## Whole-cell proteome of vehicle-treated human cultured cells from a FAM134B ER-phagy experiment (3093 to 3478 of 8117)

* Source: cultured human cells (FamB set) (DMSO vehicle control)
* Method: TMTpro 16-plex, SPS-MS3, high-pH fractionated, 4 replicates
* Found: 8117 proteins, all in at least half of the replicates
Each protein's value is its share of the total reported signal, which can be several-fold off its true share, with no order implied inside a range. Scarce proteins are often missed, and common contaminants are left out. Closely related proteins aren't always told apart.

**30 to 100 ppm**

| gene | accession | name |
| --- | --- | --- |
| AAAS | Q9NRG9 | Aladin |
| AAGAB | Q6PD74 | Alpha- and gamma-adaptin-binding protein p34 |
| AAMP | Q13685 | Angio-associated migratory cell protein |
| ABI1 | Q8IZP0 | Abl interactor 1 |
| ABR | Q12979 | Active breakpoint cluster region-related protein |
| ACAP2 | Q15057 | Arf-GAP with coiled-coil, ANK repeat and PH domain-containing protein 2 |
| ACBD5 | Q5T8D3 | Acyl-CoA-binding domain-containing protein 5 |
| ACP1 | P24666 | Low molecular weight phosphotyrosine protein phosphatase |
| ACTR5 | Q9H9F9 | Actin-related protein 5 |
| AGFG1 | P52594 | Arf-GAP domain and FG repeat-containing protein 1 |
| AIDA | Q96BJ3 | Axin interactor, dorsalization-associated protein |
| ALG1 | Q9BT22 | Chitobiosyldiphosphodolichol beta-mannosyltransferase |
| ALG5 | Q9Y673 | Dolichyl-phosphate beta-glucosyltransferase |
| ALKBH5 | Q6P6C2 | RNA demethylase ALKBH5 |
| AMOT | Q4VCS5 | Angiomotin |
| AMOTL2 | Q9Y2J4 | Angiomotin-like protein 2 |
| ANO6 | Q4KMQ2 | Anoctamin-6 |
| AP1S1 | P61966 | AP-1 complex subunit sigma-1A |
| AP3M1 | Q9Y2T2 | AP-3 complex subunit mu-1 |
| ARAP3 | Q8WWN8 | Arf-GAP with Rho-GAP domain, ANK repeat and PH domain-containing protein 3 |
| ARFGAP2 | Q8N6H7 | ADP-ribosylation factor GTPase-activating protein 2 |
| ARHGAP35 | Q9NRY4 | Rho GTPase-activating protein 35 |
| ARHGEF1 | Q92888 | Rho guanine nucleotide exchange factor 1 |
| ARHGEF10 | O15013 | Rho guanine nucleotide exchange factor 10 |
| ARL6IP5 | O75915 | PRA1 family protein 3 |
| ARMC1 | Q9NVT9 | Armadillo repeat-containing protein 1 |
| ARMH3 | Q5T2E6 | Armadillo-like helical domain-containing protein 3 |
| ARPC3 | O15145 | Actin-related protein 2/3 complex subunit 3 |
| ARPC4 | P59998 | Actin-related protein 2/3 complex subunit 4 |
| ARPC5 | O15511 | Actin-related protein 2/3 complex subunit 5 |
| ASPM | Q8IZT6 | Abnormal spindle-like microcephaly-associated protein |
| ASPSCR1 | Q9BZE9 | Tether containing UBX domain for GLUT4 |
| ATF7IP | Q6VMQ6 | Activating transcription factor 7-interacting protein 1 |
| ATP2B4 | P23634 | Plasma membrane calcium-transporting ATPase 4 |
| ATP5IF1 | Q9UII2 | ATPase inhibitor, mitochondrial |
| ATP5MG | O75964 | ATP synthase F(0) complex subunit g, mitochondrial |
| ATP5PF | P18859 | ATP synthase peripheral stalk subunit F6, mitochondrial |
| ATP9A | O75110 | Probable phospholipid-transporting ATPase IIA |
| ATPAF1 | Q5TC12 | ATP synthase mitochondrial F1 complex assembly factor 1 |
| BAX | Q07812 | Apoptosis regulator BAX |
| BCAM | P50895 | Basal cell adhesion molecule |
| BCAT2 | O15382 | Branched-chain-amino-acid aminotransferase, mitochondrial |
| BCS1L | Q9Y276 | Mitochondrial chaperone BCS1 |
| BRCA1 | P38398 | Breast cancer type 1 susceptibility protein |
| BRD3 | Q15059 | Bromodomain-containing protein 3 |
| BRK1 | Q8WUW1 | Protein BRICK1 |
| CADM1 | Q9BY67 | Cell adhesion molecule 1 |
| CAMSAP1 | Q5T5Y3 | Calmodulin-regulated spectrin-associated protein 1 |
| CC2D1B | Q5T0F9 | Coiled-coil and C2 domain-containing protein 1B |
| CCDC25 | Q86WR0 | Coiled-coil domain-containing protein 25 |
| CCNB2 | O95067 | G2/mitotic-specific cyclin-B2 |
| CD151 | P48509 | CD151 antigen |
| CD46 | P15529 | Membrane cofactor protein |
| CD9 | P21926 | CD9 antigen |
| CDC42EP4 | Q9H3Q1 | Cdc42 effector protein 4 |
| CDK6 | Q00534 | Cyclin-dependent kinase 6 |
| CDK8 | P49336 | Cyclin-dependent kinase 8 |
| CEMIP2 | Q9UHN6 | Cell surface hyaluronidase CEMIP2 |
| CENPB | P07199 | Major centromere autoantigen B |
| CENPU | Q71F23 | Centromere protein U |
| CHEK1 | O14757 | Serine/threonine-protein kinase Chk1 |
| CHM | P24386 | Rab proteins geranylgeranyltransferase component A 1 |
| CHML | P26374 | Rab proteins geranylgeranyltransferase component A 2 |
| CHMP1B | Q7LBR1 | Charged multivesicular body protein 1b |
| CHP1 | Q99653 | Calcineurin B homologous protein 1 |
| CISD2 | Q8N5K1 | CDGSH iron-sulfur domain-containing protein 2 |
| CKAP2L | Q8IYA6 | Cytoskeleton-associated protein 2-like |
| CLSPN | Q9HAW4 | Claspin |
| CNN1 | P51911 | Calponin-1 |
| CNOT2 | Q9NZN8 | CCR4-NOT transcription complex subunit 2 |
| COA7 | Q96BR5 | Cytochrome c oxidase assembly factor 7 |
| COG3 | Q96JB2 | Conserved oligomeric Golgi complex subunit 3 |
| COG5 | Q9UP83 | Conserved oligomeric Golgi complex subunit 5 |
| COL1A1 | P02452 | Collagen alpha-1(I) chain |
| COMMD9 | Q9P000 | COMM domain-containing protein 9 |
| COQ9 | O75208 | Ubiquinone biosynthesis protein COQ9, mitochondrial |
| COX7A2L | O14548 | Cytochrome c oxidase subunit 7A2-like, mitochondrial |
| CPNE8 | Q86YQ8 | Copine-8 |
| CPSF4 | O95639 | Cleavage and polyadenylation specificity factor subunit 4 |
| CRLF3 | Q8IUI8 | Cytokine receptor-like factor 3 |
| CRMP1 | Q14194 | Dihydropyrimidinase-related protein 1 |
| CSNK1E | P49674 | Casein kinase I isoform epsilon |
| CSNK1G3 | Q9Y6M4 | Casein kinase I isoform gamma-3 |
| CSRP2 | Q16527 | Cysteine and glycine-rich protein 2 |
| CSTF2T | Q9H0L4 | Cleavage stimulation factor subunit 2 tau variant |
| CTBP2 | P56545 | C-terminal-binding protein 2 |
| CXXC1 | Q9P0U4 | CXXC-type zinc finger protein 1 |
| DAAM1 | Q9Y4D1 | Disheveled-associated activator of morphogenesis 1 |
| DAB2 | P98082 | Disabled homolog 2 |
| DBR1 | Q9UK59 | Lariat debranching enzyme |
| DCTPP1 | Q9H773 | dCTP pyrophosphatase 1 |
| DCXR | Q7Z4W1 | L-xylulose reductase |
| DDAH2 | O95865 | Putative hydrolase DDAH2 |
| DDX31 | Q9H8H2 | ATP-dependent DNA helicase DDX31 |
| DHCR24 | Q15392 | Delta(24)-sterol reductase |
| DHFR | P00374 | Dihydrofolate reductase |
| DHRS11 | Q6UWP2 | Dehydrogenase/reductase SDR family member 11 |
| DNAJB14 | Q8TBM8 | DnaJ homolog subfamily B member 14 |
| DNAJC19 | Q96DA6 | Mitochondrial import inner membrane translocase subunit TIM14 |
| DNAJC5 | Q9H3Z4 | DnaJ homolog subfamily C member 5 |
| DPH5 | Q9H2P9 | Diphthine methyl ester synthase |
| DPM1 | O60762 | Dolichol-phosphate mannosyltransferase subunit 1 |
| DPY19L1 | Q2PZI1 | Protein C-mannosyl-transferase DPY19L1 |
| DUS3L | Q96G46 | tRNA-dihydrouridine(47) synthase [NAD(P)(+)]-like |
| DUSP11 | O75319 | RNA/RNP complex-1-interacting phosphatase |
| DUSP12 | Q9UNI6 | Dual specificity protein phosphatase 12 |
| ECI1 | P42126 | Enoyl-CoA delta isomerase 1, mitochondrial |
| EFR3A | Q14156 | Protein EFR3 homolog A |
| EGFR | P00533 | Epidermal growth factor receptor |
| EHD2 | Q9NZN4 | EH domain-containing protein 2 |
| EHHADH | Q08426 | Peroxisomal bifunctional enzyme |
| ELOVL5 | Q9NYP7 | Very long chain fatty acid elongase 5 |
| ELP2 | Q6IA86 | Elongator complex protein 2 |
| ELP6 | Q0PNE2 | Elongator complex protein 6 |
| EPG5 | Q9HCE0 | Ectopic P granules protein 5 homolog |
| EPS8 | Q12929 | Epidermal growth factor receptor kinase substrate 8 |
| EPS8L2 | Q9H6S3 | Epidermal growth factor receptor kinase substrate 8-like protein 2 |
| EXT2 | Q93063 | Exostosin-2 |
| FAH | P16930 | Fumarylacetoacetase |
| FAM210A | Q96ND0 | Protein FAM210A |
| FARS2 | O95363 | Phenylalanine--tRNA ligase, mitochondrial |
| FBXW11 | Q9UKB1 | F-box/WD repeat-containing protein 11 |
| FGD4 | Q96M96 | FYVE, RhoGEF and PH domain-containing protein 4 |
| FHIP2B | Q86V87 | FHF complex subunit HOOK-interacting protein 2B |
| FOXRED1 | Q96CU9 | FAD-dependent oxidoreductase domain-containing protein 1 |
| FUCA2 | Q9BTY2 | Plasma alpha-L-fucosidase |
| FYTTD1 | Q96QD9 | UAP56-interacting factor |
| GADD45GIP1 | Q8TAE8 | Large ribosomal subunit protein mL64 |
| GALE | Q14376 | UDP-glucose 4-epimerase |
| GATD3B | A0A0B4J2D5 | Glutamine amidotransferase-like class 1 domain-containing protein 3B, mitochondrial |
| GLB1 | P16278 | Beta-galactosidase |
| GLE1 | Q53GS7 | mRNA export factor GLE1 |
| GMDS | O60547 | GDP-mannose 4,6 dehydratase |
| GMFB | P60983 | Glia maturation factor beta |
| GMPPB | Q9Y5P6 | Mannose-1-phosphate guanylyltransferase catalytic subunit beta |
| GMPR2 | Q9P2T1 | GMP reductase 2 |
| GNA12 | Q03113 | Guanine nucleotide-binding protein subunit alpha-12 |
| GOLM2 | Q6P4E1 | Protein GOLM2 |
| GOLPH3 | Q9H4A6 | Golgi phosphoprotein 3 |
| GPX1 | P07203 | Glutathione peroxidase 1 |
| GSDMD | P57764 | Gasdermin-D |
| GTF2F1 | P35269 | General transcription factor IIF subunit 1 |
| GTF2H2 | Q13888 | General transcription factor IIH subunit 2 |
| GYS1 | P13807 | Glycogen [starch] synthase, muscle |
| HCCS | P53701 | Holocytochrome c-type synthase |
| HECTD3 | Q5T447 | E3 ubiquitin-protein ligase HECTD3 |
| HERC1 | Q15751 | Probable E3 ubiquitin-protein ligase HERC1 |
| HMGN2 | P05204 | Non-histone chromosomal protein HMG-17 |
| HOMER3 | Q9NSC5 | Homer protein homolog 3 |
| HUS1 | O60921 | Checkpoint protein HUS1 |
| IFT122 | Q9HBG6 | Intraflagellar transport protein 122 homolog |
| IGF1R | P08069 | Insulin-like growth factor 1 receptor |
| IKBKG | Q9Y6K9 | NF-kappa-B essential modulator |
| IMPDH1 | P20839 | Inosine-5'-monophosphate dehydrogenase 1 |
| INTS12 | Q96CB8 | Integrator complex subunit 12 |
| INTS2 | Q9H0H0 | Integrator complex subunit 2 |
| ISOC1 | Q96CN7 | Isochorismatase domain-containing protein 1 |
| ITGB4 | P16144 | Integrin beta-4 |
| JAM3 | Q9BX67 | Junctional adhesion molecule C |
| KCTD10 | Q9H3F6 | BTB/POZ domain-containing adapter for CUL3-mediated RhoA degradation protein 3 |
| KDM1B | Q8NB78 | Lysine-specific histone demethylase 2 |
| KDM3A | Q9Y4C1 | Lysine-specific demethylase 3A |
| KDM4A | O75164 | Lysine-specific demethylase 4A |
| LAMTOR2 | Q9Y2Q5 | Ragulator complex protein LAMTOR2 |
| LDLR | P01130 | Low-density lipoprotein receptor |
| LRRC8C | Q8TDW0 | Volume-regulated anion channel subunit LRRC8C |
| LSM7 | Q9UK45 | U6 snRNA-associated Sm-like protein LSm7 |
| LTV1 | Q96GA3 | Protein LTV1 homolog |
| LYPLA1 | O75608 | Acyl-protein thioesterase 1 |
| LYPLA2 | O95372 | Acyl-protein thioesterase 2 |
| MAD2L1 | Q13257 | Mitotic spindle assembly checkpoint protein MAD2A |
| MAGT1 | Q9H0U3 | Dolichyl-diphosphooligosaccharide--protein glycosyltransferase subunit MAGT1 |
| MAP4K5 | Q9Y4K4 | Mitogen-activated protein kinase kinase kinase kinase 5 |
| MAT2B | Q9NZL9 | Methionine adenosyltransferase 2 subunit beta |
| MB21D2 | Q8IYB1 | Nucleotidyltransferase MB21D2 |
| MCCC1 | Q96RQ3 | Methylcrotonoyl-CoA carboxylase subunit alpha, mitochondrial |
| MCU | Q8NE86 | Calcium uniporter protein, mitochondrial |
| MED15 | Q96RN5 | Mediator of RNA polymerase II transcription subunit 15 |
| MED4 | Q9NPJ6 | Mediator of RNA polymerase II transcription subunit 4 |
| MEN1 | O00255 | Menin |
| METTL13 | Q8N6R0 | eEF1A lysine and N-terminal methyltransferase |
| METTL2B | Q6P1Q9 | tRNA N(3)-cytidine methyltransferase METTL2B |
| MMTAG2 | Q9BU76 | Multiple myeloma tumor-associated protein 2 |
| MOB4 | Q9Y3A3 | MOB-like protein phocein |
| MPHOSPH8 | Q99549 | M-phase phosphoprotein 8 |
| MRPL20 | Q9BYC9 | Large ribosomal subunit protein bL20m |
| MRPL41 | Q8IXM3 | Large ribosomal subunit protein mL41 |
| MRPL53 | Q96EL3 | Large ribosomal subunit protein mL53 |
| MRPS10 | P82664 | Small ribosomal subunit protein uS10m |
| MRPS17 | Q9Y2R5 | Small ribosomal subunit protein uS17m |
| MRPS18B | Q9Y676 | Small ribosomal subunit protein mS40 |
| MRPS6 | P82932 | Small ribosomal subunit protein bS6m |
| MTCH2 | Q9Y6C9 | Mitochondrial carrier homolog 2 |
| MTERF3 | Q96E29 | Transcription termination factor 3, mitochondrial |
| MTG1 | Q9BT17 | Mitochondrial ribosome-associated GTPase 1 |
| MTNAP1 | Q9BSJ5 | Mitochondrial nucleoid-associated protein 1 |
| MTPN | P58546 | Myotrophin |
| MTR | Q99707 | Methionine synthase |
| MTRR | Q9UBK8 | Methionine synthase reductase |
| MYBL2 | P10244 | Myb-related protein B |
| MYG1 | Q9HB07 | MYG1 exonuclease |
| NAA40 | Q86UY6 | N-alpha-acetyltransferase 40 |
| NARS2 | Q96I59 | Asparaginyl-tRNA synthetase |
| NBEAL2 | Q6ZNJ1 | Neurobeachin-like protein 2 |
| NCAPD3 | P42695 | Condensin-2 complex subunit D3 |
| NCDN | Q9UBB6 | Neurochondrin |
| NDC1 | Q9BTX1 | Nucleoporin NDC1 |
| NDRG3 | Q9UGV2 | Protein NDRG3 |
| NDUFA7 | O95182 | NADH dehydrogenase [ubiquinone] 1 alpha subcomplex subunit 7 |
| NDUFAF1 | Q9Y375 | Complex I intermediate-associated protein 30, mitochondrial |
| NDUFB5 | O43674 | NADH dehydrogenase [ubiquinone] 1 beta subcomplex subunit 5, mitochondrial |
| NDUFS8 | O00217 | NADH dehydrogenase [ubiquinone] iron-sulfur protein 8, mitochondrial |
| NENF | Q9UMX5 | Neudesin |
| NFIC | P08651 | Nuclear factor 1 C-type |
| NFU1 | Q9UMS0 | NFU1 iron-sulfur cluster scaffold homolog, mitochondrial |
| NHERF2 | Q15599 | Na(+)/H(+) exchange regulatory cofactor NHE-RF2 |
| NHSL3 | Q9P206 | NHS-like protein 3 |
| NID1 | P14543 | Nidogen-1 |
| NIPSNAP1 | Q9BPW8 | Protein NipSnap homolog 1 |
| NMT2 | O60551 | Glycylpeptide N-tetradecanoyltransferase 2 |
| NOVA2 | Q9UNW9 | RNA-binding protein Nova-2 |
| NPM3 | O75607 | Nucleoplasmin-3 |
| NSA2 | O95478 | Ribosome biogenesis protein NSA2 homolog |
| NSMCE4A | Q9NXX6 | Non-structural maintenance of chromosomes element 4 homolog A |
| NSRP1 | Q9H0G5 | Nuclear speckle splicing regulatory protein 1 |
| NT5C | Q8TCD5 | 5'(3')-deoxyribonucleotidase, cytosolic type |
| NT5C2 | P49902 | Cytosolic purine 5'-nucleotidase |
| NUCKS1 | Q9H1E3 | Nuclear ubiquitous casein and cyclin-dependent kinase substrate 1 |
| NUDT1 | P36639 | Oxidized purine nucleoside triphosphate hydrolase |
| NUDT11 | Q96G61 | Diphosphoinositol polyphosphate phosphohydrolase 3-beta |
| NUDT16L1 | Q9BRJ7 | Tudor-interacting repair regulator protein |
| NUMB | P49757 | Protein numb homolog |
| NUP58 | Q9BVL2 | Nucleoporin p58/p45 |
| OCLN | Q16625 | Occludin |
| ODR4 | Q5SWX8 | Protein odr-4 homolog |
| OGFOD1 | Q8N543 | Prolyl 3-hydroxylase OGFOD1 |
| OSBPL9 | Q96SU4 | Oxysterol-binding protein-related protein 9 |
| P3H4 | Q92791 | Endoplasmic reticulum protein SC65 |
| PAFAH1B3 | Q15102 | Platelet-activating factor acetylhydrolase IB subunit alpha1 |
| PAIP1 | Q9H074 | Polyadenylate-binding protein-interacting protein 1 |
| PARL | Q9H300 | Presenilin-associated rhomboid-like protein, mitochondrial |
| PARP9 | Q8IXQ6 | Protein mono-ADP-ribosyltransferase PARP9 |
| PCCA | P05165 | Propionyl-CoA carboxylase alpha chain, mitochondrial |
| PDGFRB | P09619 | Platelet-derived growth factor receptor beta |
| PDIA5 | Q14554 | Protein disulfide-isomerase A5 |
| PDK2 | Q15119 | [Pyruvate dehydrogenase (acetyl-transferring)] kinase isozyme 2, mitochondrial |
| PHF5A | Q7RTV0 | PHD finger-like domain-containing protein 5A |
| PIEZO1 | Q92508 | Piezo-type mechanosensitive ion channel component 1 |
| PIN4 | Q9Y237 | Peptidyl-prolyl cis-trans isomerase NIMA-interacting 4 |
| PINX1 | Q96BK5 | PIN2/TERF1-interacting telomerase inhibitor 1 |
| PKN1 | Q16512 | Serine/threonine-protein kinase N1 |
| PKP4 | Q99569 | Plakophilin-4 |
| PLCG2 | P16885 | 1-phosphatidylinositol 4,5-bisphosphate phosphodiesterase gamma-2 |
| PLPBP | O94903 | Pyridoxal phosphate homeostasis protein |
| PML | P29590 | Protein PML |
| POGLUT3 | Q7Z4H8 | Protein O-glucosyltransferase 3 |
| POLA2 | Q14181 | DNA polymerase alpha subunit B |
| POLE2 | P56282 | DNA polymerase epsilon subunit 2 |
| POLG | P54098 | DNA polymerase subunit gamma-1 |
| POLR1C | O15160 | DNA-directed RNA polymerases I and III subunit RPAC1 |
| PPA2 | Q9H2U2 | Inorganic pyrophosphatase 2, mitochondrial |
| PPHLN1 | Q8NEY8 | Periphilin-1 |
| PPIC | P45877 | Peptidyl-prolyl cis-trans isomerase C |
| PPIL4 | Q8WUA2 | Peptidyl-prolyl cis-trans isomerase-like 4 |
| PPM1B | O75688 | Protein phosphatase 1B |
| PPM1D | O15297 | Protein phosphatase 1D |
| PPP1R18 | Q6NYC8 | Phostensin |
| PPP1R21 | Q6ZMI0 | Protein phosphatase 1 regulatory subunit 21 |
| PPP1R8 | Q12972 | Nuclear inhibitor of protein phosphatase 1 |
| PPP2R5C | Q13362 | Serine/threonine-protein phosphatase 2A 56 kDa regulatory subunit gamma isoform |
| PRAME | P78395 | Melanoma antigen preferentially expressed in tumors |
| PRCC | Q92733 | Proline-rich protein PRCC |
| PRPF40B | Q6NWY9 | Pre-mRNA-processing factor 40 homolog B |
| PSMG2 | Q969U7 | Proteasome assembly chaperone 2 |
| PTBP2 | Q9UKA9 | Polypyrimidine tract-binding protein 2 |
| PTER | Q96BW5 | N-acetyltaurine hydrolase |
| PYM1 | Q9BRP8 | Partner of Y14 and mago |
| QPRT | Q15274 | Nicotinate-nucleotide pyrophosphorylase [carboxylating] |
| RAB21 | Q9UL25 | Ras-related protein Rab-21 |
| RAB31 | Q13636 | Ras-related protein Rab-31 |
| RAB32 | Q13637 | Ras-related protein Rab-32 |
| RAD18 | Q9NS91 | E3 ubiquitin-protein ligase RAD18 |
| RASA1 | P20936 | Ras GTPase-activating protein 1 |
| RASA2 | Q15283 | Ras GTPase-activating protein 2 |
| RBM42 | Q9BTD8 | RNA-binding protein 42 |
| RBMS2 | Q15434 | RNA-binding motif, single-stranded-interacting protein 2 |
| RDH14 | Q9HBH5 | Retinol dehydrogenase 14 |
| REPS1 | Q96D71 | RalBP1-associated Eps domain-containing protein 1 |
| RER1 | O15258 | Protein RER1 |
| RFK | Q969G6 | Riboflavin kinase |
| RPL37A | P61513 | Large ribosomal subunit protein eL43 |
| RPP38 | P78345 | Ribonuclease P protein subunit p38 |
| RPUSD4 | Q96CM3 | Pseudouridylate synthase RPUSD4, mitochondrial |
| RRAGC | Q9HB90 | Ras-related GTP-binding protein C |
| RRP7A | Q9Y3A4 | Ribosomal RNA-processing protein 7 homolog A |
| RSBN1 | Q5VWQ0 | Lysine-specific demethylase 9 |
| RSRC1 | Q96IZ7 | Serine/Arginine-related protein 53 |
| RTN1 | Q16799 | Reticulon-1 |
| RUSF1 | Q96GQ5 | RUS family member 1 |
| RWDD1 | Q9H446 | RWD domain-containing protein 1 |
| SASS6 | Q6UVJ0 | Spindle assembly abnormal protein 6 homolog |
| SCAMP3 | O14828 | Secretory carrier-associated membrane protein 3 |
| SEC24D | O94855 | Protein transport protein Sec24D |
| SENP3 | Q9H4L4 | Sentrin-specific protease 3 |
| SF3B4 | Q15427 | Splicing factor 3B subunit 4 |
| SF3B5 | Q9BWJ5 | Splicing factor 3B subunit 5 |
| SHC1 | P29353 | SHC-transforming protein 1 |
| SHPRH | Q149N8 | E3 ubiquitin-protein ligase SHPRH |
| SLC39A10 | Q9ULF5 | Zinc transporter ZIP10 |
| SLX9 | Q9NSI2 | Ribosome biogenesis protein SLX9 homolog |
| SMAP | O00193 | Small acidic protein |
| SMG6 | Q86US8 | Telomerase-binding protein EST1A |
| SMG7 | Q92540 | Nonsense-mediated mRNA decay factor SMG7 |
| SMYD2 | Q9NRG4 | N-lysine methyltransferase SMYD2 |
| SNAP29 | O95721 | Synaptosomal-associated protein 29 |
| SNX3 | O60493 | Sorting nexin-3 |
| SNX4 | O95219 | Sorting nexin-4 |
| SORBS3 | O60504 | Vinexin |
| SPARC | P09486 | SPARC |
| SPDL1 | Q96EA4 | Protein Spindly |
| SPG21 | Q9NZD8 | Maspardin |
| SPRYD4 | Q8WW59 | SPRY domain-containing protein 4 |
| SSR1 | P43307 | Translocon-associated protein subunit alpha |
| SSR4 | P51571 | Translocon-associated protein subunit delta |
| STAT6 | P42226 | Signal transducer and activator of transcription 6 |
| STK26 | Q9P289 | Serine/threonine-protein kinase 26 |
| STK3 | Q13188 | Serine/threonine-protein kinase 3 |
| TAF10 | Q12962 | Transcription initiation factor TFIID subunit 10 |
| TAF6L | Q9Y6J9 | TAF6-like RNA polymerase II p300/CBP-associated factor-associated factor 65 kDa subunit 6L |
| TBC1D24 | Q9ULP9 | TBC1 domain family member 24 |
| TBC1D9B | Q66K14 | TBC1 domain family member 9B |
| TBP | P20226 | TATA-box-binding protein |
| TFB2M | Q9H5Q4 | Dimethyladenosine transferase 2, mitochondrial |
| THNSL1 | Q8IYQ7 | Threonine synthase-like 1 |
| THOC7 | Q6I9Y2 | THO complex subunit 7 |
| THUMPD3 | Q9BV44 | tRNA (guanine(6)-N(2))-methyltransferase THUMP3 |
| TIA1 | P31483 | Cytotoxic granule associated RNA binding protein TIA1 |
| TIMM10 | P62072 | Mitochondrial import inner membrane translocase subunit Tim10 |
| TIMMDC1 | Q9NPL8 | Complex I assembly factor TIMMDC1, mitochondrial |
| TMED4 | Q7Z7H5 | Transmembrane emp24 domain-containing protein 4 |
| TMEM109 | Q9BVC6 | Voltage-gated monoatomic cation channel TMEM109 |
| TOX4 | O94842 | TOX high mobility group box family member 4 |
| TP53BP2 | Q13625 | Apoptosis-stimulating of p53 protein 2 |
| TP53I3 | Q53FA7 | Quinone oxidoreductase PIG3 |
| TRIM47 | Q96LD4 | E3 ubiquitin-protein ligase TRIM47 |
| TRIM56 | Q9BRZ2 | E3 ubiquitin-protein ligase TRIM56 |
| TRIP4 | Q15650 | Activating signal cointegrator 1 |
| TRMT61B | Q9BVS5 | tRNA (adenine(58)-N(1))-methyltransferase, mitochondrial |
| TSC1 | Q92574 | Hamartin |
| TTI1 | O43156 | TELO2-interacting protein 1 homolog |
| TUFT1 | Q9NNX1 | Tuftelin |
| TXN2 | Q99757 | Thioredoxin, mitochondrial |
| TXNDC9 | O14530 | Thioredoxin domain-containing protein 9 |
| TXNL4A | P83876 | Thioredoxin-like protein 4A |
| TXNRD2 | Q9NNW7 | Thioredoxin reductase 2, mitochondrial |
| UBA5 | Q9GZZ9 | Ubiquitin-like modifier-activating enzyme 5 |
| UBAC1 | Q9BSL1 | Ubiquitin-associated domain-containing protein 1 |
| UBAP1 | Q9NZ09 | Ubiquitin-associated protein 1 |
| UBASH3B | Q8TF42 | Ubiquitin-associated and SH3 domain-containing protein B |
| UBE2M | P61081 | NEDD8-conjugating enzyme Ubc12 |
| UBFD1 | O14562 | Ubiquitin domain-containing protein UBFD1 |
| UBR2 | Q8IWV8 | E3 ubiquitin-protein ligase UBR2 |
| UPF3B | Q9BZI7 | Regulator of nonsense transcripts 3B |
| UPP1 | Q16831 | Uridine phosphorylase 1 |
| UQCC1 | Q9NVA1 | Ubiquinol-cytochrome c reductase complex assembly factor 1 |
| UQCC2 | Q9BRT2 | Ubiquinol-cytochrome c reductase complex assembly factor 2 |
| USE1 | Q9NZ43 | Vesicle transport protein USE1 |
| USP1 | O94782 | Ubiquitin carboxyl-terminal hydrolase 1 |
| USP22 | Q9UPT9 | Ubiquitin carboxyl-terminal hydrolase 22 |
| USP48 | Q86UV5 | Ubiquitin carboxyl-terminal hydrolase 48 |
| VPS11 | Q9H270 | Vacuolar protein sorting-associated protein 11 homolog |
| WARS2 | Q9UGM6 | Tryptophan--tRNA ligase, mitochondrial |
| WDR5 | P61964 | WD repeat-containing protein 5 |
| WDR6 | Q9NNW5 | tRNA (34-2'-O)-methyltransferase regulator WDR6 |
| WDR76 | Q9H967 | WD repeat-containing protein 76 |
| WDR89 | Q96FK6 | WD repeat-containing protein 89 |
| XPO4 | Q9C0E2 | Exportin-4 |
| ZBTB1 | Q9Y2K1 | Zinc finger and BTB domain-containing protein 1 |
| ZBTB10 | Q96DT7 | Zinc finger and BTB domain-containing protein 10 |
| ZFC3H1 | O60293 | Zinc finger C3H1 domain-containing protein |
| ZFHX3 | Q15911 | Zinc finger homeobox protein 3 |
| ZFYVE1 | Q9HBF4 | Zinc finger FYVE domain-containing protein 1 |
| ZFYVE26 | Q68DK2 | Zinc finger FYVE domain-containing protein 26 |
| ZNF148 | Q9UQR1 | Zinc finger protein 148 |
| ZNF451 | Q9Y4E5 | E3 SUMO-protein ligase ZNF451 |
| ZZEF1 | O43149 | Zinc finger ZZ-type and EF-hand domain-containing protein 1 |